**Escherichia coli ATP synthase subunit alpha (atpA) [P0ABB0]**

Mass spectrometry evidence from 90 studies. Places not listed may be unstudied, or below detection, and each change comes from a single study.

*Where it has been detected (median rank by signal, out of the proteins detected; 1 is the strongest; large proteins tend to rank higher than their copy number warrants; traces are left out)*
  cultured cells (Escherichia coli with Piromyces finnis) [rank 18 of 1600 (1 study)]
  adhered cells [rank 20 of 950 (1 study)]
  cultured cells (Escherichia coli with Escherichia virus T7) [rank 41 of 2700 (1 study)]
  biofilm [rank 42 of 2100 (2 studies, 20 to 65)]
  cultured cells (Escherichia coli with Eggerthella lenta) [rank 35 of 1300 (1 study)]
  cultured cells [rank 40 of 1600 (71 studies, middle half 22 to 74)]
  cultured cells (Escherichia coli with Escherichia phage hildybeyeler) [rank 97 of 2400 (1 study)]
  SNU-C5 cells (Homo sapiens with Escherichia coli) [rank 2500 of 9100 (1 study)]

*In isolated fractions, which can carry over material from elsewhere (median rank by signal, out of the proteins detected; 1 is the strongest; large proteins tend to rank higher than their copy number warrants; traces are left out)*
  cultured cells, membrane vesicles, gradient fraction 5 [rank 1 of 2000 (1 study)]
  cultured cells, membrane vesicles, gradient fraction 3 [rank 1 of 1600 (1 study)]
  cultured cells, membrane vesicles, gradient fraction 2 [rank 1 of 760 (1 study)]
  cultured cells, membrane vesicles, gradient fraction 6 [rank 2 of 2000 (1 study)]
  cultured cells, membrane vesicles, gradient fraction 4 [rank 3 of 2000 (1 study)]
  cultured cells, Tris/Triton X-100-soluble fraction [rank 3 of 820 (1 study)]
  cultured cells, membranes [rank 6 of 1600 (2 studies, 2 to 9)]
  cultured cells, membrane vesicles, gradient fraction 7 [rank 8 of 2000 (1 study)]
  cultured cells, membrane vesicles, gradient fraction 11 [rank 9 of 1900 (1 study)]
  cultured cells, inclusion bodies [rank 9 of 1100 (1 study)]
  cultured cells, 20S particles [rank 18 of 1100 (1 study)]
  cultured cells, membrane vesicles, gradient fraction 8 [rank 26 of 2000 (1 study)]
  cultured cells, cell surface [rank 16 of 700 (1 study)]
  cultured cells, 40S particles [rank 25 of 1000 (1 study)]
  cultured cells, Tris/SDS-soluble fraction [rank 22 of 650 (1 study)]
  cultured cells, insoluble fraction [rank 34 of 1500 (4 studies, 5 to 94)]
  colony biofilm, outer membrane and extracellular matrix [rank 24 of 610 (1 study)]
  cultured cells, 30S ribosomal particles [rank 32 of 1000 (1 study)]
  cultured cells, 50S ribosomal particles [rank 34 of 860 (1 study)]
  cultured cells, OOPS interphase [rank 64 of 1100 (1 study)]
  cultured cells, soluble fraction [rank 110 of 2100 (1 study)]
  culture medium (Escherichia phage lambda with Escherichia coli) [rank 120 of 1500 (1 study)]
  cultured cells, extracellular vesicles [rank 85 of 750 (1 study)]
  cultured cells, protein aggregates [rank 160 of 2400 (1 study)]
  cultured cells, soluble high molecular weight fraction [rank 180 of 1800 (1 study)]
  cultured cells, ribosomes [rank 110 of 660 (1 study)]
  cultured cells, Tris-soluble fraction [rank 160 of 830 (1 study)]
  cultured cells, 50S ribosomal subunits [rank 140 of 560 (1 study)]

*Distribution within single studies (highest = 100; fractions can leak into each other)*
  fractions of cultured cells: membrane vesicles, gradient fraction 2 100, membrane vesicles, gradient fraction 3 83, membrane vesicles, gradient fraction 4 69, membrane vesicles, gradient fraction 5 42, down to membrane vesicles 13
  fractions of cultured cells: Tris/Triton X-100-soluble fraction 100, Tris/SDS-soluble fraction 22, Tris-soluble fraction 3

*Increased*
  90 min outgrowth vs stationary phase (0 min), in Escherichia coli K-12 cells growing in LB: 1.7-fold (n=2)
  RNase digestion vs no RNase, in OOPS interphase (protein-RNA adducts) from UV-cross-linked Escherichia coli cells: 2.2-fold (n=4)
  K4M* strain vs K4e parental strain, in engineered formatotrophic Escherichia coli K4 strains: 1.5-fold (n=3)
  evolved K4Me1 vs K4e parental strain, in engineered formatotrophic Escherichia coli K4 strains: 1.8-fold (n=3)
  EPEC-0 infection (2 h) vs uninfected, in human SNU-C5 colorectal cancer cells: 13-fold (n=2)
  EPEC-1 infection (2 h) vs uninfected, in human SNU-C5 colorectal cancer cells: 66-fold (n=2)
  EPEC-2 infection (2 h) vs uninfected, in human SNU-C5 colorectal cancer cells: 53-fold (n=2)
  EPEC-1 TirAA infection (2 h) vs uninfected, in human SNU-C5 colorectal cancer cells: 76-fold (n=2)

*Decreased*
  early stationary phase vs exponential phase, in Escherichia coli K-12 DH5α cells grown in M9LB medium: 1.6-fold (n=3)
  early stationary phase vs exponential phase, in OOPS interphase (protein-RNA adducts) from UV-cross-linked Escherichia coli K-12 DH5α cells grown in M9LB medium: 1.7-fold (n=3)

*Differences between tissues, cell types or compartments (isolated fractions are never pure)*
  Tris/Triton X-100-soluble fraction vs Tris-soluble fraction, in Escherichia coli K-12 MG1655 cells grown in LB to early stationary phase: 55-fold higher (n=3)
  Tris/SDS-soluble fraction vs Tris-soluble fraction, in Escherichia coli K-12 MG1655 cells grown in LB to early stationary phase: 8.4-fold higher (n=3)
  outer membrane vesicles vs parent whole bacteria, in Escherichia coli cultured cells: 2.4-fold higher (n=3)